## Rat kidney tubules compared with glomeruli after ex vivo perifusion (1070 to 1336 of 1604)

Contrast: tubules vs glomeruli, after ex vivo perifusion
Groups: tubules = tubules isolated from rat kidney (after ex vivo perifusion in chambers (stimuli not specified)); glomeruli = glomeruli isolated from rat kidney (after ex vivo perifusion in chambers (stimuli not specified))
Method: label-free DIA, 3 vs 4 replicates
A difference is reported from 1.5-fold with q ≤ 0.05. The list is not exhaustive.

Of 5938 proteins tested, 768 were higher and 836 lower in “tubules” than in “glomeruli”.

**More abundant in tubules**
Cytochrome b-c1 complex subunit Rieske, mitochondrial (Uqcrfs1): 2.4×, q=0.02; V-type proton ATPase subunit H (Atp6v1h): 2.4×, q=0.03; Succinate dehydrogenase [ubiquinone] iron-sulfur subunit, mitochondrial (Sdhb): 2.4×, q=0.01; Lysosome-associated membrane glycoprotein 1 (Lamp1): 2.4×, q=0.02; Cytochrome P450 2C23 (Cyp2c23): 2.4×, q=0.01; Cytochrome c oxidase subunit 6C-2 (Cox6c2): 2.4×, q=0.01; Glutathione S-transferase Mu 2 (Gstm2): 2.4×, q=0.04; protein-tyrosine-phosphatase (Ptprj): 2.4×, q=0.03; peptidylprolyl isomerase (Fkbp15): 2.4×, q=0.04; D-glutamate cyclase (Dglucy): 2.4×, q=0.009; Long-chain fatty acid transport protein 2 (Slc27a2): 2.4×, q=0.02; Medium-chain specific acyl-CoA dehydrogenase, mitochondrial (Acadm): 2.4×, q=0.006; Beta-galactosidase (Glb1): 2.4×, q=0.03; Mitochondrial ribosomal protein S27 (Mrps27): 2.4×, q=0.03; Solute carrier family 23 member 1 (Slc23a1): 2.4×, q=0.03; Hydroxymethylglutaryl-CoA lyase, mitochondrial (Hmgcl): 2.4×, q=0.02; ATP synthase peripheral stalk subunit d, mitochondrial (Atp5pd): 2.4×, q=0.02; Succinyl-CoA:glutarate CoA-transferase (Sugct): 2.4×, q=0.03; Maspardin (Spg21): 2.4×, q=0.04; Ladinin 1 (Lad1): 2.4×, q=0.03.
ATPase H+ transporting V0 subunit D1 (Atp6v0d1): 2.4×, q=0.01; Threonine--tRNA ligase, mitochondrial (Tars2): 2.4×, q=0.04; Bifunctional phosphoribosylaminoimidazole carboxylase/phosphoribosylaminoimidazole succinocarboxamide synthetase (Paics): 2.4×, q=0.009; Carnitine O-palmitoyltransferase 2, mitochondrial (Cpt2): 2.4×, q=0.008; Max dimerization protein 3 (Rab24): 2.4×, q=0.02; Broad substrate specificity ATP-binding cassette transporter ABCG2 (Abcg2): 2.4×, q=0.05; MICOS complex subunit MIC13 (Micos13): 2.4×, q=0.02; Aldo-keto reductase family 1 member A1 (Akr1a1): 2.4×, q=0.02; Succinate--CoA ligase (Suclg2): 2.4×, q=0.007; protein-ribulosamine 3-kinase (Fn3k): 2.4×, q=0.05; ATP-sensitive inward rectifier potassium channel 15 (Kcnj15): 2.4×, q=0.03; Glycerol-3-phosphate dehydrogenase [NAD(+)], cytoplasmic (Gpd1): 2.4×, q=0.04; Serine/threonine-protein kinase A-Raf (Araf): 2.4×, q=0.02; Propionyl-CoA carboxylase alpha chain, mitochondrial (Pcca): 2.4×, q=0.03; Vacuolar protein sorting 13 homolog A (Vps13a): 2.4×, q=0.03; Flavin-containing monooxygenase 1 (Fmo1): 2.3×, q=0.01; peptidylprolyl isomerase (Fkbp3): 2.3×, q=0.01; Protein kinase C delta type (Prkcd): 2.3×, q=0.04; Testis expressed 264 (Tex264): 2.3×, q=0.02; Liver carboxylesterase 1F (Ces1f): 2.3×, q=0.009.
Monoglyceride lipase (Mgll): 2.3×, q=0.007; NADH dehydrogenase [ubiquinone] 1 alpha subcomplex assembly factor 3 (Ndufaf3): 2.3×, q=0.01; Enoyl-CoA hydratase domain-containing protein 3, mitochondrial (Echdc3): 2.3×, q=0.02; Synaptogyrin-1 (Syngr1): 2.3×, q=0.01; N-acetyltransferase 8F1 (Nat8f1): 2.3×, q=0.03; Glyceraldehyde-3-phosphate dehydrogenase (Gapdh): 2.3×, q=0.01; InaD-like protein (Patj): 2.3×, q=0.03; ADP-ribose glycohydrolase MACROD1 (Macrod1): 2.3×, q=0.02; Triosephosphate isomerase (Tpi1): 2.3×, q=0.03; Methylcrotonoyl-CoA carboxylase subunit alpha, mitochondrial (Mccc1): 2.3×, q=0.02; Hydroxyacid-oxoacid transhydrogenase, mitochondrial (Adhfe1): 2.3×, q=0.01; Disabled homolog 2 (Dab2): 2.3×, q=0.02; EH domain-containing protein 1 (Ehd1): 2.3×, q=0.02; Ornithine aminotransferase, mitochondrial (Oat): 2.3×, q=0.01; 3-oxoacyl-[acyl-carrier-protein] reductase (Cbr4): 2.3×, q=0.01; 10 kDa heat shock protein, mitochondrial (Hspe1): 2.3×, q=0.02; Malonyl-CoA-acyl carrier protein transacylase (Mcat): 2.3×, q=0.04; Large ribosomal subunit protein mL45 (Mrpl45): 2.3×, q=0.03; Histidine triad nucleotide binding protein 2 (Hint2): 2.3×, q=0.03; 26S proteasome non-ATPase regulatory subunit 4 (Psmd4): 2.3×, q=0.05.
Lysosome-associated membrane glycoprotein 2 (Lamp2): 2.3×, q=0.02; Na(+)/H(+) exchange regulatory cofactor NHE-RF1 (Nherf1): 2.3×, q=0.04; Dihydrolipoamide acetyltransferase component of pyruvate dehydrogenase complex (Dbt): 2.3×, q=0.02; Acyl-CoA dehydrogenase family, member 8 (Acad8): 2.3×, q=0.03; Sarcosine dehydrogenase, mitochondrial (Sardh): 2.3×, q=0.009; Kynurenine 3-monooxygenase (Kmo): 2.3×, q=0.01; Biphenyl hydrolase like (Bphl): 2.3×, q=0.05; GTP cyclohydrolase 1 feedback regulatory protein (Gchfr): 2.3×, q=0.03; Leucine rich repeat containing 19 (Lrrc19): 2.3×, q=0.04; Transferrin receptor protein 1 (Tfrc): 2.3×, q=0.03; Mitochondrial carrier 2 (Mtch2): 2.3×, q=0.02; Mitochondrial ribosomal protein S35 (Mrps35): 2.3×, q=0.03; Cytochrome c-1 (Cyc1): 2.3×, q=0.01; Electron transfer flavoprotein subunit beta (Etfb): 2.3×, q=0.01; Uncharacterized protein C6orf136 homolog (Q6MG12): 2.3×, q=0.05; proton-translocating NAD(P)(+) transhydrogenase (Nnt): 2.3×, q=0.008; Mitochondrial 2-oxoglutarate/malate carrier protein (Slc25a11): 2.3×, q=0.009; Type-1 angiotensin II receptor-associated protein (Agtrap): 2.3×, q=0.01; Tissue alpha-L-fucosidase (Fuca1): 2.3×, q=0.01; UMP-CMP kinase (Cmpk1): 2.3×, q=0.01.
Catalase (Cat): 2.2×, q=0.01; Probable proline--tRNA ligase, mitochondrial (Pars2): 2.2×, q=0.02; Tetratricopeptide repeat protein 19, mitochondrial (Ttc19): 2.2×, q=0.03; Long-chain-fatty-acid--CoA ligase 1 (Acsl1): 2.2×, q=0.01; Aspartate--tRNA ligase, mitochondrial (Dars2): 2.2×, q=0.03; Cytochrome c oxidase subunit 6B1 (LOC120103152): 2.2×, q=0.01; Peroxisomal trans-2-enoyl-CoA reductase (Pecr): 2.2×, q=0.02; Pleckstrin homology domain containing A7 (Plekha7): 2.2×, q=0.03; Selenoprotein O (Selenoo): 2.2×, q=0.02; Carboxymethylenebutenolidase homolog (Cmbl): 2.2×, q=0.05; Coactosin-like protein (Cotl1): 2.2×, q=0.05; Glycine amidinotransferase, mitochondrial (Gatm): 2.2×, q=0.01; Stress-70 protein, mitochondrial (Hspa9): 2.2×, q=0.008; Glycine cleavage system P protein (Gldc): 2.2×, q=0.01; Aminopeptidase (Npepps): 2.2×, q=0.05; NADH dehydrogenase [ubiquinone] 1 beta subcomplex subunit 7 (Ndufb7): 2.2×, q=0.01; Electron transfer flavoprotein subunit alpha, mitochondrial (Etfa): 2.2×, q=0.03; 2-oxoadipate dehydrogenase complex component E1 (Dhtkd1): 2.2×, q=0.009; Mitochondrial import inner membrane translocase subunit Tim13 (Timm13): 2.2×, q=0.01; Mitochondrial Rho GTPase 2 (Rhot2): 2.2×, q=0.02.
L-xylulose reductase (Dcxr): 2.2×, q=0.04; Ankyrin-3 (Ank3): 2.2×, q=0.03; DnaJ heat shock protein family (Hsp40) member C13 (Dnajc13): 2.2×, q=0.02; Acetyl-coenzyme A synthetase (Acss1): 2.2×, q=0.02; Phosphomannomutase (Pmm2): 2.2×, q=0.02; HIG1 hypoxia inducible domain family, member 2A (Higd2a): 2.2×, q=0.01; Glutaredoxin 5 (Glrx5): 2.2×, q=0.03; ADP-ribosylation factor-like protein 8B (Arl8b): 2.2×, q=0.03; ATP-binding cassette sub-family D member 3 (Abcd3): 2.2×, q=0.03; Methylmalonate-semialdehyde/malonate-semialdehyde dehydrogenase [acylating], mitochondrial (Aldh6a1): 2.2×, q=0.01; Malonyl-CoA decarboxylase, mitochondrial (Mlycd): 2.2×, q=0.01; Kynurenine/alpha-aminoadipate aminotransferase, mitochondrial (Aadat): 2.2×, q=0.02; Phosphoglycerate kinase 1 (Pgk1): 2.2×, q=0.02; OCIA domain-containing protein 1 (Ociad1): 2.2×, q=0.01; Glutathione S-transferase kappa 1 (Gstk1): 2.2×, q=0.02; Bifunctional epoxide hydrolase 2 (Ephx2): 2.2×, q=0.03; Methanethiol oxidase (Selenbp1): 2.2×, q=0.04; Nicotinamide-nucleotide adenylyltransferase (Nmnat3): 2.2×, q=0.03; Methyltransferase-like 26 (Mettl26): 2.2×, q=0.02; Methylmalonyl-CoA mutase, mitochondrial (Mmut): 2.2×, q=0.01.
Ubiquinone biosynthesis monooxygenase COQ6, mitochondrial (Coq6): 2.2×, q=0.02; Sorting nexin-3 (Snx3): 2.2×, q=0.02; inorganic diphosphatase (Ppa2): 2.2×, q=0.04; UBA domain containing 2 (Ubac2): 2.2×, q=0.04; Choline dehydrogenase, mitochondrial (Chdh): 2.1×, q=0.02; Vacuolar protein sorting-associated protein 4A (Vps4a): 2.1×, q=0.05; Transgelin (Tagln): 2.1×, q=0.05; Protein-serine/threonine kinase (Pdk3): 2.1×, q=0.03; Leucine-rich PPR motif-containing protein, mitochondrial (Lrpprc): 2.1×, q=0.01; Phosphatidylethanolamine-binding protein 1 (Pebp1): 2.1×, q=0.01; Dehydrogenase/reductase SDR family member 4 (Dhrs4): 2.1×, q=0.05; Mitochondrial ribosomal protein S21 (Mrps21): 2.1×, q=0.01; Large ribosomal subunit protein bL19m (Mrpl19): 2.1×, q=0.03; Superoxide dismutase [Cu-Zn] (Sod1): 2.1×, q=0.04.

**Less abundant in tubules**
Protein S100-A9 (S100a9): 3.3×, q=0.03; Rhophilin, Rho GTPase binding protein 1 (Rhpn1): 3.3×, q=0.01; Integrin beta-6 (Itgb6): 3.3×, q=0.005; Mannan-binding lectin serine protease 1 (Masp1): 3.3×, q=0.03; Collagen alpha-2(I) chain (Col1a2): 3.3×, q=0.01; Phosphoglucomutase 2 (Pgm2): 3.3×, q=0.003; Myosin regulatory light polypeptide 9 (Myl9): 3.2×, q=0.02; Leukosialin (Spn): 3.2×, q=0.02; Rho guanine nucleotide exchange factor 10 (Arhgef10): 3.2×, q=0.05; F-actin-capping protein subunit alpha-2 (Capza2): 3.2×, q=0.004; Tensin 3 (Tns3): 3.2×, q=0.008; Stromal interaction molecule 2 (Stim2): 3.2×, q=0.03; RUS family member 1 (Rusf1): 3.2×, q=0.05; Flotillin-2 (Flot2): 3.2×, q=0.007; Endomucin (Emcn): 3.2×, q=0.05.
Platelet glycoprotein 4 (Cd36): 3.2×, q=0.02; Sodium/potassium-transporting ATPase subunit beta-3 (Atp1b3): 3.2×, q=0.005; Claudin domain containing 1 (Cldnd1): 3.2×, q=0.04; Rho guanine nucleotide exchange factor 17 (Arhgef17): 3.1×, q=0.01; Septin-11 (Septin11): 3.1×, q=0.007; ELKS/Rab6-interacting/CAST family member 1 (Erc1): 3.1×, q=0.02; Talin 1 (Tln1): 3.1×, q=0.002; Ras GTPase-activating protein 1 (Rasa1): 3.1×, q=0.04; E3 ubiquitin-protein ligase (Wwp2): 3.1×, q=0.02; Complement component C9 (C9): 3.1×, q=0.03; Plexin domain containing 2 (Plxdc2): 3.1×, q=0.04; AHNAK nucleoprotein (Ahnak): 3.1×, q=0.004; Extended synaptotagmin-1 (Esyt1): 3.1×, q=0.007; Bifunctional UDP-N-acetylglucosamine 2-epimerase/N-acetylmannosamine kinase (Gne): 3.1×, q=0.05; Nucleolar RNA helicase 2 (Ddx21): 3.1×, q=0.03.
Heat shock protein family A (Hsp70) member 12B (Hspa12b): 3.1×, q=0.01; Transcriptional repressor CTCF (Ctcf): 3.1×, q=0.04; Reticulocalbin-3 (Rcn3): 3.1×, q=0.03; Beta-1,3-glucuronyltransferase 3 (Eml3): 3.1×, q=0.05; RT1 class I, locus CE16 (RT1-CE16): 3.1×, q=0.007; MARCKS-related protein (Marcksl1): 3.1×, q=0.02; Anion exchange protein 2 (Slc4a2): 3.1×, q=0.03; Guanine nucleotide exchange factor DBS (Mcf2l): 3.1×, q=0.05; Guanylate cyclase soluble subunit beta-1 (Gucy1b1): 3×, q=0.008; Thymosin beta-4 (Tmsb4x): 3×, q=0.01; DNA topoisomerase 2 (Top2b): 3×, q=0.007; Extended synaptotagmin 2 (Esyt2): 3×, q=0.008; Myosin-10 (Myh10): 3×, q=0.006; Serpin B6 (Serpinb6a): 3×, q=0.003; TNF receptor associated factor 7 (Traf7): 3×, q=0.05.
Actin-related protein 2/3 complex subunit 4 (Arpc4): 3×, q=0.007; Huntingtin interacting protein 1 related (Hip1r): 3×, q=0.009; Equilibrative nucleoside transporter 1 (Slc29a1): 3×, q=0.004; Globin b1 (Hbe1): 3×, q=0.03; Dedicator of cytokinesis 6 (Dock6): 3×, q=0.02; Serine/threonine-protein kinase MRCK alpha (Cdc42bpa): 3×, q=0.04; RT1 class Ia, locus A2 (RT1-CE1): 3×, q=0.005; Family with sequence similarity 114, member A1-like 1 (Fam114a1l1): 3×, q=0.03; P2X purinoceptor 4 (P2rx4): 3×, q=0.04; USP6 N-terminal like (Usp6nl): 3×, q=0.02; Sad1 and UNC84 domain containing 2 (Sun2): 2.9×, q=0.03; SET binding factor 2 (Sbf2): 2.9×, q=0.04; Tropomyosin alpha-1 chain (Tpm1): 2.9×, q=0.02; E3 ubiquitin-protein ligase PPP1R11 (Ppp1r11): 2.9×, q=0.03; Rho-associated protein kinase 1 (Rock1): 2.9×, q=0.01.
Cytohesin-3 (Cyth3): 2.9×, q=0.02; Collagen type VI alpha 1 chain (Col6a1): 2.9×, q=0.05; Plakophilin-2 (Pkp2): 2.9×, q=0.008; Coxsackievirus and adenovirus receptor homolog (Cxadr): 2.9×, q=0.01; Leucine rich repeats and calponin homology domain containing 4 (Lrch4): 2.9×, q=0.02; Tetraspanin (Tspan9): 2.9×, q=0.03; PDZ and LIM domain protein 7 (Pdlim7): 2.9×, q=0.01; AT-rich interaction domain 1A (Arid1a): 2.9×, q=0.05; Parvin, beta (Parvb): 2.9×, q=0.02; Four and a half LIM domains protein 2 (Fhl2): 2.9×, q=0.004; Actin-related protein 2/3 complex subunit 3 (Arpc3): 2.9×, q=0.01; Protein S100-A10 (S100a10): 2.9×, q=0.007; Flotillin-1 (Flot1): 2.8×, q=0.004; Ring finger protein 213 (Rnf213): 2.8×, q=0.05; Kinesin light chain 1 (Klc1): 2.8×, q=0.009.
Interferon gamma inducible protein 47 (Ifi47): 2.8×, q=0.02; Lamina-associated polypeptide 2, isoform beta (Tmpo): 2.8×, q=0.006; Protein argonaute-2 (Ago2): 2.8×, q=0.01; Plectin (Plec): 2.8×, q=0.006; Actin-related protein 2/3 complex subunit 1B (Arpc1b): 2.8×, q=0.008; Histone H1.5 (H1-5): 2.8×, q=0.01; Myosin-9 (Myh9): 2.8×, q=0.005; Septin-9 (Septin9): 2.8×, q=0.004; Actin, gamma-enteric smooth muscle (Actg2): 2.8×, q=0.004; Leukocyte surface antigen CD47 (Cd47): 2.8×, q=0.03; MTSS I-BAR domain containing 1 (Mtss1): 2.7×, q=0.03; Antigen peptide transporter 2 (Tap2): 2.7×, q=0.01; Methylated-DNA--protein-cysteine methyltransferase (Mgmt): 2.7×, q=0.05; PDZ and LIM domain protein 5 (Pdlim5): 2.7×, q=0.006; Myosin phosphatase Rho-interacting protein (Mprip): 2.7×, q=0.01.
Heterogeneous nuclear ribonucleoprotein A3 (Hnrnpa3): 2.7×, q=0.01; Zinc finger CCCH-type antiviral protein 1 (Zc3hav1): 2.7×, q=0.03; Protein tyrosine phosphatase type IVA 2 (Ptp4a2): 2.7×, q=0.03; Lipoma-preferred partner homolog (Lpp): 2.7×, q=0.03; Laminin subunit alpha 1 (Lama1): 2.7×, q=0.02; Cyclin-dependent kinase inhibitor 1B (Cdkn1b): 2.7×, q=0.04; Protein arginine N-methyltransferase 1 (Prmt1): 2.7×, q=0.04; Cell growth-regulating nucleolar protein (Lyar): 2.7×, q=0.03; KN motif and ankyrin repeat domains 1 (Kank1): 2.7×, q=0.03; Endoplasmic reticulum metallopeptidase 1 (Ermp1): 2.7×, q=0.01; Phospholipid phosphatase 3 (Plpp3): 2.7×, q=0.01; Serpin H1 (Serpinh1): 2.7×, q=0.01; LIM and calponin homology domains 1 (Limch1): 2.7×, q=0.02; Sulfhydryl oxidase (Qsox2): 2.7×, q=0.05; Spindlin-1 (Spin1): 2.7×, q=0.05.
Syntaxin-2 (Stx2): 2.7×, q=0.03; Inter-alpha-trypsin inhibitor heavy chain H3 (Itih3): 2.7×, q=0.02; SH3 domain-binding glutamic acid-rich-like protein 1 (Sh3bgrl1): 2.6×, q=0.04; Aldehyde dehydrogenase family 3 member A2 (Aldh3a2): 2.6×, q=0.006; Formin-binding protein 1-like (Fnbp1l): 2.6×, q=0.02; Shroom family member 4 (Shroom4): 2.6×, q=0.03; Phospholipid scramblase 1 (Plscr1): 2.6×, q=0.02; Cytoglobin (Cygb): 2.6×, q=0.04; Ras-related protein Rap-1b (Rap1b): 2.6×, q=0.02; Cytoplasmic FMR1-interacting protein (Cyfip1): 2.6×, q=0.007; Aldo-keto reductase family 1 member B1 (Akr1b1): 2.6×, q=0.03; receptor protein-tyrosine kinase (Tek): 2.6×, q=0.03; Integrin alpha-1 (Itga1): 2.6×, q=0.009; Deoxynucleoside triphosphate triphosphohydrolase SAMHD1 (Samhd1): 2.6×, q=0.02; Fascin (Fscn1): 2.6×, q=0.04.
Guanylate-binding protein 2 (Gbp2): 2.6×, q=0.02; Hepatoma-derived growth factor-related protein 3 (Hdgfl3): 2.6×, q=0.02; Inositol 1,4,5-trisphosphate-gated calcium channel ITPR3 (Itpr3): 2.6×, q=0.03; IQ motif containing GTPase activating protein 1 (Iqgap1): 2.6×, q=0.009; Alpha-1-macroglobulin (A1m): 2.5×, q=0.02; Antigen peptide transporter 1 (Tap1): 2.5×, q=0.03; bis(5'-adenosyl)-triphosphatase (Enpp4): 2.5×, q=0.05; TRIO and F-actin binding protein (Triobp): 2.5×, q=0.04; Protein phosphatase 3 catalytic subunit alpha (Ppp3ca): 2.5×, q=0.008; CD151 antigen (Cd151): 2.5×, q=0.05; Actin-related protein 2/3 complex subunit 2 (Arpc2): 2.5×, q=0.01; Integral membrane protein 2B (Itm2b): 2.5×, q=0.01; Myosin light chain kinase, smooth muscle (Mylk): 2.5×, q=0.01.